SUR1 (Mannosyl phosphorylinositol ceramide synthase SUR1) in Saccharomyces cerevisiae

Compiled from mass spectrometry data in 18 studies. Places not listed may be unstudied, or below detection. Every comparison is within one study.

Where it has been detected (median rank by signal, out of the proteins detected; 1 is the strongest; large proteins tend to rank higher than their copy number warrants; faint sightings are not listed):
cultured cells; #2700 of 4400 (5 studies, 1500 to 3100)

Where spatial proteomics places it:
Golgi apparatus; yeast cells

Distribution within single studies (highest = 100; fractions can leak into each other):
fractions of cultured cells: 12,000 g pellet 100, 24,000 g pellet 89, 6,000 g pellet 33, 78,000 g pellet 11, down to 1,000 g pellet 10

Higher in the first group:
wild-type Saccharomyces cerevisiae cells grown in SCD medium; tunicamycin (4 h) vs untreated: quantified only in WT tunicamycin 4 h (n=4)
wild-type Saccharomyces cerevisiae cells grown in SCD medium; rpn4 deletion vs wild type, both untreated: quantified only in rpn4 untreated (n=4)
wild-type Saccharomyces cerevisiae cells grown in SCD medium; tunicamycin (4 h) vs untreated, in rpn4 deletion cells: 5.1-fold (n=4)
Saccharomyces cerevisiae BY4741 cells; 2 h glycerol at 37°C vs glucose, wild type: 1.8-fold (n=4)
whole-cell homogenate of Saccharomyces cerevisiae (strain SSY122) cells grown in SCD medium; 8 mM DTT (2 h) vs untreated: quantified only in DTT (n=3)
whole-cell homogenate of Saccharomyces cerevisiae (strain SSY122) cells grown in SCD medium; 2 ug/ml tunicamycin (3 h) vs untreated: quantified only in tunicamycin (n=3)
haploid Saccharomyces cerevisiae cells grown in SCD medium; glucose starvation in SC medium for 1 h vs exponential growth in glucose medium: 1.8-fold (n=4)
haploid Saccharomyces cerevisiae cells grown in SCD medium; glucose starvation in SC medium for 20 h vs exponential growth in glucose medium: 1.6-fold (n=4)
mitochondria isolated from Saccharomyces cerevisiae YPH499 cells; 37 °C vs 23 °C in wild type: 2-fold (n=4)
vacuoles isolated from Saccharomyces cerevisiae cells; vps1 deletion vs wild type: 5-fold (n=3)
Saccharomyces cerevisiae cells; strain YSy764 vs wild-type BY4741, both in SCG medium: 1.5-fold (n=3)

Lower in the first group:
whole-cell extract of alpha-factor G1-arrested Saccharomyces cerevisiae cells; Zeocin vs untreated, in wild-type cells: 1.4-fold (n=3)

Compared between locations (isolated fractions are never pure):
Saccharomyces cerevisiae cells expressing Elo3 bait grown in SCD complete medium; Elo3-isolated ER membranes vs whole cell lysate: 29-fold higher (n=3)
Saccharomyces cerevisiae cells expressing Rtn1 bait grown in SCD complete medium; Rtn1-isolated ER membranes vs whole cell lysate: 23-fold higher (n=3)

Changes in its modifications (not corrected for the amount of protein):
S349 phosphorylation (P33300): Saccharomyces cerevisiae cells grown in synthetic dextrose complete medium; rim15 deletion vs wild type, both treated with rapamycin for 1 h: 2.5-fold lower (n=3)
S349 phosphorylation (P33300): Saccharomyces cerevisiae wild-type cells grown in synthetic dextrose complete medium; nitrogen starvation vs exponential growth, wild type: 1.6-fold lower (n=6)
S349 phosphorylation (P33300): Saccharomyces cerevisiae BY4741 cells; starvation vs exponential growth: 1.6-fold lower (n=2)
T351 phosphorylation (P33300): Saccharomyces cerevisiae wild-type cells grown in synthetic dextrose complete medium; nitrogen starvation vs exponential growth, wild type: 1.8-fold lower (n=6)